# TARS1 (threonine--tRNA ligase) in Sus scrofa [F1SP18]

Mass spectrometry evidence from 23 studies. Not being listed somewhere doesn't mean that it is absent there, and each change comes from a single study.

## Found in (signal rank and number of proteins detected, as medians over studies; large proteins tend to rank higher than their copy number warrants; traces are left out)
• IPEC-J2 cells (Sus scrofa with Salmonella enterica): no. 150 of 2100 (1 study)
• IPEC-J2 cells: no. 160 of 2000 (1 study)
• artery: no. 240 of 2100 (1 study)
• pancreas: no. 480 of 6500 (2 studies, 350 to 610)
• endometrium: no. 480 of 5100 (1 study)
• jejunum (Sus scrofa domesticus with Porcine epidemic diarrhea virus): no. 260 of 1300 (1 study)
• anterior pituitary cells: no. 670 of 6400 (1 study)
• pancreatic ductal organoids: no. 810 of 8300 (1 study)
• jejunum: no. 330 of 1300 (1 study)
• cerebral cortex: no. 740 of 4600 (1 study)
• caudate nucleus: no. 920 of 5100 (1 study)
• liver: no. 920 of 3700 (2 studies, 770 to 1100)
• small intestine submucosa: no. 560 of 1300 (1 study)
• kidney: no. 950 of 3300 (1 study)
• lung lower lobe: no. 960 of 3200 (1 study)
• lung upper lobe: no. 980 of 2900 (1 study)
• lung: no. 1300 of 4200 (2 studies, 1200 to 1500)
• longissimus dorsi muscle: no. 1500 of 5100 (1 study)
• breast: no. 1100 of 2200 (1 study)
• skeletal muscle: no. 1400 of 3000 (1 study)
• airway leukocytes: no. 1300 of 2400 (1 study)
• lung: no. 1800 of 4600 (1 study)
• heart: no. 1500 of 2400 (1 study)
• heart left ventricle: no. 2000 of 3500 (1 study)
• granulosa cells: no. 1900 of 3100 (1 study)

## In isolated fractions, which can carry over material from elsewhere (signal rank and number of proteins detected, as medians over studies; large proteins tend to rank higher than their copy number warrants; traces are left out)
• artery, decellularized extracellular matrix: no. 270 of 2400 (1 study)
• gastric parietal cells, tubulovesicles: no. 710 of 2400 (1 study)